PA4451 – BolA family transcriptional regulator in Pseudomonas aeruginosa [Q9HVW6]

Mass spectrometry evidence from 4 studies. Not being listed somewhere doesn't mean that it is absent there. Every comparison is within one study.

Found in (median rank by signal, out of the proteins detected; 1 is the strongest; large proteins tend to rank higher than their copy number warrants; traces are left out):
cultured cells: rank 1400 of 2500 (2 studies, 1200 to 1700)

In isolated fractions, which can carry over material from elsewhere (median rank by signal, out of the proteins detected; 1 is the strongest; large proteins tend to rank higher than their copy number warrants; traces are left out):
cultured cells, soluble fraction: rank 380 of 2200 (1 study)

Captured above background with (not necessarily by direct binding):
heme probe IW02 vs DMSO, in probe-labelled, biotin-enriched proteins from Pseudomonas aeruginosa PAO1 cells: 2.2-fold (n=4)